== SCARB1 (Scavenger receptor class B member 1), Homo sapiens [Q8WTV0] (entries 1 to 220 of 661) ==

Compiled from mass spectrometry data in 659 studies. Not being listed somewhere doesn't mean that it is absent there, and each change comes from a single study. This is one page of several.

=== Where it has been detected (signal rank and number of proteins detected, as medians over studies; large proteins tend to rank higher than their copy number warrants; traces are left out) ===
* granulosa cells — no. 31 of 4000 (4 studies, 7 to 97)
* adrenal gland — no. 440 of 6300 (3 studies, 140 to 680)
* K029A cells — no. 480 of 6600 (1 study)
* trophectoderm-like cells — no. 660 of 8600 (1 study)
* MNT-1 cells — no. 580 of 5800 (2 studies, 440 to 710)
* Huh7 cells (Homo sapiens with Severe acute respiratory syndrome coronavirus 2) — no. 680 of 7600 (1 study)
* adrenal medulla — no. 430 of 2400 (1 study)
* diffuse intrinsic pontine glioma cells — no. 510 of 2600 (1 study)
* Huh7 cells (Homo sapiens with SARS coronavirus) — no. 800 of 6500 (1 study)
* HCT-15 cells — no. 780 of 5900 (2 studies, 260 to 1300)
* OECM-1 cells — no. 850 of 6700 (1 study)
* 3D intestinal model — no. 360 of 1100 (1 study)
* T-REx-293 cells — no. 1100 of 8900 (1 study)
* N/TERT-1 keratinocytes — no. 990 of 6900 (1 study)
* Huh7 cells (Homo sapiens with MERS coronavirus) — no. 1000 of 6900 (1 study)
* Huh7 cells — no. 1000 of 7000 (12 studies, middle half 570 to 1800)
* KM12SM cells — no. 1000 of 6700 (1 study)
* induced hepatocytes — no. 960 of 5900 (1 study)
* SK-MEL-2 cells — no. 1000 of 6600 (1 study)
* BE(2)-C cells — no. 1100 of 7400 (1 study)
* QH cells — no. 820 of 3500 (1 study)
* UPMM2 cells — no. 750 of 3000 (1 study)
* Huh-7 Lunet cells — no. 730 of 2700 (1 study)
* cholangiocytes — no. 1200 of 7500 (1 study)
* cervical squamous cell carcinoma cells — no. 1100 of 6300 (1 study)
* primary hepatocytes — no. 1000 of 4900 (3 studies, 830 to 1000)
* KM12C cells — no. 1200 of 6800 (1 study)
* CuFi-5 cells — no. 880 of 3700 (1 study)
* MelJuSo cells — no. 1200 of 6700 (1 study)
* HBEC3-KT cells — no. 1000 of 4600 (1 study)
* OMM2.5 cells — no. 890 of 3400 (1 study)
* 3D intestinal model (Homo sapiens with Entamoeba histolytica) — no. 540 of 1200 (1 study)
* SF188 cells — no. 840 of 2800 (1 study)
* UPMM3 cells — no. 930 of 3200 (1 study)
* osteosarcoma cells — no. 1400 of 7100 (1 study)
* gingival epithelial cells — no. 560 of 1100 (1 study)
* MCF10A cells — no. 1400 of 6800 (6 studies, 630 to 4700)
* metastatic pancreatic ductal adenocarcinoma tumor — no. 1400 of 7000 (1 study)
* pancreatic cancer cells — no. 1300 of 5900 (2 studies, 910 to 1700)
* A549-hACE2 cells — no. 1400 of 6700 (1 study)
* hepatocyte-like cells — no. 1000 of 3300 (1 study)
* limbal epithelial stem cells — no. 1100 of 4100 (1 study)
* HEL cells — no. 1300 of 5500 (1 study)
* A673 cells — no. 1400 of 6300 (1 study)
* OKF6/TERT1 cells — no. 1200 of 4100 (1 study)
* chorionic villi — no. 510 of 770 (1 study)
* hepatocytes — no. 1100 of 3500 (7 studies, 940 to 1600)
* anterior lens capsule — no. 1400 of 5500 (1 study)
* A549-hACE2 cells (Homo sapiens with Severe acute respiratory syndrome coronavirus 2) — no. 1600 of 6700 (1 study)
* SK-BR-3 cells — no. 1500 of 5700 (2 studies, 850 to 2100)
* tumor pericytes — no. 1500 of 5600 (1 study)
* GP2d cells — no. 1500 of 6200 (1 study)
* liver — no. 1400 of 4800 (16 studies, middle half 960 to 1600)
* prostate tumor orthograft (Homo sapiens with Mus musculus) — no. 1100 of 3000 (1 study)
* placental villi (Homo sapiens with Zika virus) — no. 1200 of 3200 (1 study)
* HepAD38 cells — no. 1400 of 4400 (1 study)
* liver spheroids — no. 1300 of 3700 (2 studies, 620 to 1900)
* monocyte-derived macrophages — no. 1600 of 5800 (4 studies, 840 to 2000)
* RD cells — no. 1900 of 7700 (2 studies, 990 to 2700)
* hepatocyte spheroids — no. 1200 of 3200 (3 studies, 1000 to 1400)
* HEK293 Flp-In cells — no. 2000 of 8400 (1 study)
* keratinocytes — no. 1400 of 4100 (2 studies, 460 to 2300)
* placental villi — no. 1200 of 3200 (1 study)
* HepG2 cells — no. 1700 of 6200 (19 studies, middle half 1100 to 2300)
* SCC-25 cells — no. 1200 of 3300 (1 study)
* HGEK-16 gingival keratinocytes (Homo sapiens with Aggregatibacter actinomycetemcomitans) — no. 1300 of 3300 (1 study)
* CaOV3 cells — no. 1600 of 5000 (1 study)
* OMM2.3 cells — no. 1300 of 3300 (1 study)
* liver sinusoidal endothelial cells — no. 1900 of 6800 (1 study)
* A549 cells (Homo sapiens with Severe acute respiratory syndrome coronavirus 2) — no. 1600 of 5200 (2 studies, 1600 to 1700)
* C3A cells — no. 1300 of 3400 (1 study)
* Flp-In 293 cells — no. 2000 of 7700 (1 study)
* MKN45 cells — no. 1200 of 2400 (1 study)
* A431 cells — no. 2100 of 7900 (3 studies, 1600 to 2400)
* HCT116 cells — no. 1900 of 6300 (21 studies, middle half 1600 to 2500)
* amniotic fluid — no. 990 of 1700 (2 studies, 970 to 1000)
* LS1034 cells — no. 2100 of 7900 (1 study)
* SW620 cells — no. 2000 of 6800 (3 studies, 1500 to 2900)
* H460 cells — no. 1700 of 4800 (2 studies, 770 to 2600)
* LNCaP cells — no. 1900 of 6300 (4 studies, 1400 to 2600)
* HT-29 cells — no. 2100 of 7500 (5 studies, 1200 to 3600)
* placenta — no. 1100 of 2000 (2 studies, 920 to 1300)
* OV231 cells — no. 2100 of 7200 (1 study)
* THP-1 cells — no. 1900 of 6000 (11 studies, middle half 1700 to 3100)
* VCaP cells — no. 2000 of 6300 (2 studies, 1500 to 2400)
* 293T cells (Homo sapiens with Severe acute respiratory syndrome coronavirus 2) — no. 2200 of 7600 (1 study)
* MEG-01 cells — no. 2200 of 7400 (1 study)
* MCF-7 cells — no. 2000 of 6400 (20 studies, middle half 1800 to 2800)
* glioblastoma cells — no. 2100 of 6900 (2 studies, 1100 to 3100)
* SK-N-BE(2)-C cells — no. 1700 of 4700 (1 study)
* RMG-1 cells — no. 1300 of 2500 (1 study)
* WM239A cells — no. 2100 of 7200 (1 study)
* RS4;11 cells — no. 1900 of 5800 (1 study)
* 3D bone model — no. 1500 of 3300 (1 study)
* A549-ACE2 cells (Homo sapiens with Severe acute respiratory syndrome-related coronavirus) — no. 1900 of 5700 (1 study)
* Caco-2 cells — no. 1800 of 4900 (4 studies, 780 to 3000)
* epithelial cells — no. 1400 of 2900 (1 study)
* HSC-6 cells — no. 1500 of 3200 (1 study)
* HCCLM3 cells — no. 2000 of 5800 (1 study)
* HGEK-16 gingival keratinocytes (Homo sapiens with Aggregatibacter aphrophilus) — no. 1500 of 3300 (1 study)
* GSC456 glioblastoma stem cells — no. 2200 of 7000 (1 study)
* microglia — no. 2300 of 7200 (1 study)
* ME-1 cells — no. 2000 of 5800 (1 study)
* liver metastasis — no. 2300 of 7000 (1 study)
* VL-17A cells — no. 2100 of 6100 (1 study)
* SW480 cells — no. 2300 of 6900 (7 studies, 1700 to 3500)
* HGEK-16 gingival keratinocytes (Homo sapiens with Aggregatibacter aphrophilus with Aggregatibacter actinomycetemcomitans) — no. 1600 of 3300 (1 study)
* intracellular in epithelial cells (Pseudomonas aeruginosa with Homo sapiens) — no. 1800 of 4200 (1 study)
* SK-MEL-239 cells — no. 1900 of 4700 (1 study)
* colon organoids — no. 2400 of 7500 (1 study)
* DU145 cells — no. 2200 of 6200 (2 studies, 1900 to 2400)
* BT12 cells — no. 1400 of 2400 (1 study)
* HFE145 cells — no. 1400 of 2400 (1 study)
* A549 cells — no. 2200 of 6400 (25 studies, middle half 1400 to 3000)
* HGEK-16 gingival keratinocytes — no. 1600 of 3100 (1 study)
* LM3 cells — no. 2000 of 5300 (1 study)
* HAP1 cells — no. 2400 of 7100 (10 studies, middle half 1900 to 2700)
* urothelial tumor cells — no. 1700 of 3700 (1 study)
* A375R cells — no. 2200 of 5600 (1 study)
* 293T cells — no. 2100 of 5400 (2 studies, 1900 to 2300)
* brain microvascular endothelial cells — no. 2000 of 4900 (5 studies, 1700 to 2000)
* prostate cancer cells — no. 2800 of 9600 (1 study)
* differentiated neural progenitor cells — no. 2200 of 5900 (1 study)
* T47D cells — no. 2200 of 5600 (5 studies, 1100 to 3300)
* SK-N-BE(2) cells — no. 2400 of 6600 (2 studies, 1700 to 3000)
* H4 neuroglioma cells — no. 1700 of 3500 (1 study)
* Kasumi-1 cells — no. 2100 of 5200 (2 studies, 850 to 3400)
* intestinal organoid monolayers (Homo sapiens with microbial community) — no. 2300 of 6300 (1 study)
* Ewing sarcoma cells — no. 2500 of 7300 (1 study)
* RPMI-8226 cells — no. 2300 of 6200 (2 studies, 1900 to 2800)
* KM12 cells — no. 2200 of 5500 (2 studies, 1600 to 2800)
* KYSE-270 cells — no. 2700 of 8300 (1 study)
* A549-ACE2 cells (Homo sapiens with Severe acute respiratory syndrome coronavirus 2) — no. 2200 of 5400 (2 studies, 1900 to 2500)
* A2780 cells — no. 2600 of 7300 (3 studies, 1600 to 3200)
* MCF7 and T47D cells — no. 2600 of 7400 (1 study)
* NCI-H1975 cells — no. 2700 of 7900 (1 study)
* pancreatic stellate cells — no. 2000 of 4200 (1 study)
* A549-ACE2 cells — no. 2200 of 5400 (2 studies, 1900 to 2500)
* iPSC-derived macrophages — no. 2000 of 4500 (4 studies, 1600 to 3400)
* SD-1 cells — no. 2300 of 5700 (1 study)
* SIG-M5 cells — no. 2300 of 5800 (1 study)
* HMy2.C1R cells — no. 2700 of 7700 (1 study)
* MDA-MB-231-LM2 cells — no. 2300 of 5600 (1 study)
* A549 cells (Homo sapiens with Human adenovirus C serotype 5) — no. 2300 of 5600 (1 study)
* pancreatic duct-like organoids — no. 1900 of 3900 (1 study)
* glioma stem cells — no. 2900 of 8500 (2 studies, 2800 to 2900)
* temporal artery — no. 2000 of 4200 (1 study)
* cardiac microtissue — no. 1800 of 3300 (1 study)
* Ramos cells — no. 2600 of 6700 (2 studies, 1900 to 3300)
* choroid plexus organoids — no. 2500 of 6300 (1 study)
* Calu-3 cells — no. 2700 of 7400 (2 studies, 2000 to 3400)
* A549 cells (Homo sapiens with Influenza A virus) — no. 2900 of 8600 (3 studies, 2800 to 3200)
* imBMEP-A cells — no. 1900 of 3500 (1 study)
* BLM cells — no. 2800 of 7700 (1 study)
* SW1463 cells — no. 3000 of 8600 (1 study)
* KM12L4a cells — no. 2400 of 5600 (1 study)
* MIA PaCa-2 cells — no. 2500 of 6100 (8 studies, middle half 1700 to 2900)
* SUM159PT cells — no. 2400 of 5600 (5 studies, 880 to 2600)
* Caco-2 cells (Homo sapiens with Severe acute respiratory syndrome coronavirus 2) — no. 2300 of 5200 (3 studies, 2300 to 2700)
* NB4 cells — no. 2300 of 4900 (2 studies)
* 22Rv1 cells — no. 2300 of 5200 (5 studies, 670 to 2700)
* PLB-985 cells — no. 2500 of 5900 (1 study)
* PC-3 cells — no. 2800 of 7200 (6 studies, 1600 to 3900)
* iPSC-derived cardiomyocytes — no. 3000 of 8500 (2 studies, 2500 to 3600)
* melanoma — no. 2800 of 7400 (2 studies, 1300 to 4400)
* colorectal cancer organoids — no. 2600 of 6300 (2 studies, 2600 to 2700)
* HEK293 cells — no. 2800 of 6900 (35 studies, middle half 2000 to 3700)
* NUGC-4 cells — no. 1600 of 2300 (1 study)
* EA.hy926 cells — no. 3000 of 7900 (2 studies, 2800 to 3200)
* LUHMES cells — no. 2300 of 4700 (2 studies, 2200 to 2400)
* DLD-1 cells — no. 3200 of 8900 (3 studies, 1800 to 4100)
* A549 cells (Homo sapiens with Simian adenovirus Y25 with Severe acute respiratory syndrome coronavirus 2) — no. 2700 of 6400 (1 study)
* bone marrow mesenchymal stem cells — no. 2900 of 7100 (1 study)
* D283 Med cells — no. 3300 of 9600 (1 study)
* gastric cancer cell lines — no. 3000 of 7500 (1 study)
* MOLM-13 cells — no. 3000 of 7600 (2 studies, 2100 to 3900)
* neuroblastoma cells — no. 2100 of 3800 (1 study)
* HEK293T cells — no. 2800 of 6400 (24 studies, middle half 2000 to 3400)
* iPSC-derived dopaminergic neurons — no. 3300 of 8800 (1 study)
* IGROV1 cells — no. 2500 of 5200 (1 study)
* umbilical vein endothelial cells — no. 2700 of 6200 (2 studies, 2600 to 2900)
* TEX cells — no. 2900 of 6800 (1 study)
* 92-1 cells — no. 1900 of 2900 (1 study)
* SeAx cells — no. 2100 of 3500 (1 study)
* KG-1 cells — no. 2700 of 6000 (1 study)
* Calu-3 cells (Homo sapiens with Severe acute respiratory syndrome coronavirus 2) — no. 3100 of 7400 (4 studies, 2500 to 4600)
* Flp-In T-REx 293 cells — no. 3200 of 8300 (1 study)
* BT-549 cells — no. 3100 of 7200 (2 studies, 2400 to 3700)
* hepatic stellate cells — no. 2900 of 6400 (1 study)
* SET-2 cells — no. 2800 of 5900 (1 study)
* LS180 cells — no. 3800 of 11000 (1 study)
* bladder cancer cell lines — no. 2500 of 4900 (1 study)
* AC16 cells — no. 2900 of 6500 (2 studies, 2800 to 3000)
* NCI-H1568 cells — no. 3100 of 7200 (1 study)
* SaOS-2 cells — no. 2700 of 5400 (2 studies, 2000 to 3300)
* LNCaP AI cells — no. 3000 of 6700 (1 study)
* PSN1 cells — no. 3500 of 8900 (1 study)
* LS174T cells — no. 2800 of 6000 (1 study)
* cerebral organoids — no. 3200 of 7700 (2 studies)
* MV4-11 cells — no. 2900 of 6300 (6 studies, 1300 to 3700)
* RKO cells — no. 3100 of 7100 (4 studies, 1900 to 3700)
* proximal tubular epithelial cells — no. 3000 of 6400 (1 study)
* aortic endothelial cells — no. 2900 of 6100 (2 studies, 1500 to 4300)
* THP-1 macrophages — no. 2800 of 5500 (4 studies, 2000 to 3200)
* giant cell tumor of bone cells — no. 3200 of 7000 (1 study)
* iPSC-derived midbrain progenitor cells — no. 3100 of 6700 (1 study)
* SEM cells — no. 3400 of 8100 (1 study)
* A375 cells — no. 3000 of 6100 (11 studies, middle half 2300 to 3200)
* HaCaT cells — no. 3500 of 8400 (3 studies, 3100 to 4100)
* K562 cells — no. 3200 of 7000 (15 studies, middle half 2300 to 3600)
* EGI-1 cells — no. 2900 of 5800 (1 study)
* QBI-293 cells — no. 3200 of 7000 (1 study)
* pericytes (Homo sapiens with Human immunodeficiency virus 1 with Severe acute respiratory syndrome coronavirus 2) — no. 3100 of 6500 (1 study)
* iPSC-derived microglia — no. 2200 of 3100 (3 studies, 1200 to 2500)
* breast tumor — no. 2600 of 4600 (3 studies, 2300 to 4500)
* dermal microvascular endothelial cells — no. 3200 of 6700 (2 studies, 2800 to 3600)
* pericytes (Homo sapiens with Severe acute respiratory syndrome coronavirus 2) — no. 3200 of 6500 (1 study)
* HL-60 cells — no. 3000 of 5700 (3 studies, 1200 to 4000)
* UM-UC-3 cells — no. 2800 of 5200 (1 study)
* OCI-AML3 cells — no. 2800 of 5200 (2 studies, 1900 to 3800)